# Macaca mulatta MRRF (Ribosome-recycling factor, mitochondrial) [F6S9D7]

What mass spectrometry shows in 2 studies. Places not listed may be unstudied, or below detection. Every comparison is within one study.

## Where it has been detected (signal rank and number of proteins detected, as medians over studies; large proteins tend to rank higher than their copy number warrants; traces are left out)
• heart | rank 700 of 3300 (1 study)
• adrenal gland | rank 1400 of 7100 (1 study)
• ileocecum | rank 1300 of 5300 (1 study)
• pancreas | rank 1300 of 5300 (1 study)
• frontal pole | rank 1400 of 6000 (1 study)
• hypothalamus | rank 1600 of 6100 (1 study)
• superior temporal gyrus | rank 1700 of 6000 (1 study)
• ovary | rank 1600 of 4400 (1 study)
• supramarginal gyrus | rank 1900 of 6200 (1 study)
• duodenum | rank 2000 of 5900 (1 study)
• liver | rank 1800 of 4900 (1 study)
• hippocampus | rank 2000 of 5800 (1 study)
• cecum | rank 2200 of 6500 (1 study)
• pituitary gland | rank 2600 of 7200 (1 study)
• spleen | rank 2800 of 6400 (1 study)
• skin of back | rank 2700 of 5300 (1 study)
• aortic arch | rank 2600 of 4800 (1 study)
• thymus | rank 3300 of 6800 (1 study)
• kidney | rank 3300 of 5900 (1 study)
• thyroid gland | rank 3400 of 5000 (1 study)
• stomach | rank 4200 of 6600 (1 study)

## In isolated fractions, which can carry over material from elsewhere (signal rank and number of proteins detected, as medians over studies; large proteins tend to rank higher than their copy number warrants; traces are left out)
• prefrontal cortex, heat-stable fraction | rank 330 of 1200 (1 study)